== BLP1 (Is a member of the PF|00364 Biotin-requiring enzymes family) in Arabidopsis thaliana ==

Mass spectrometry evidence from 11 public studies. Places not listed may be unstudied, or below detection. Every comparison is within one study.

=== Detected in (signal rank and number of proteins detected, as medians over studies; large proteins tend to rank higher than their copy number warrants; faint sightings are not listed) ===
  leaf | rank 1100 of 2000 (4 studies, 810 to 1700)
  mature pollen | rank 1800 of 3700 (1 study)
  seed | rank 2100 of 4600 (2 studies, 990 to 3300)
  seedling | rank 2500 of 6300 (2 studies, 1400 to 3600)

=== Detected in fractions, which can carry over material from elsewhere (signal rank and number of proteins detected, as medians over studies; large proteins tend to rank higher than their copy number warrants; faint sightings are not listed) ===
  cell suspension culture, soluble fraction | rank 320 of 6000 (1 study)

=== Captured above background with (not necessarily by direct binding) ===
  TurboID-ROP6 pull-down vs TurboID-YFP alone, both mock-treated [streptavidin pull-downs from 7-day-old Arabidopsis thaliana seedlings expressing TurboID-Venus-ROP6 vs streptavidin pull-downs from 7-day-old Arabidopsis thaliana seedlings expressing TurboID-YFP]: 5.6-fold (n=3)
  TurboID-ROP6 pull-down vs TurboID-YFP alone, both IAA-treated [streptavidin pull-downs from 7-day-old Arabidopsis thaliana seedlings expressing TurboID-Venus-ROP6 vs streptavidin pull-downs from 7-day-old Arabidopsis thaliana seedlings expressing TurboID-YFP]: 6.4-fold (n=3)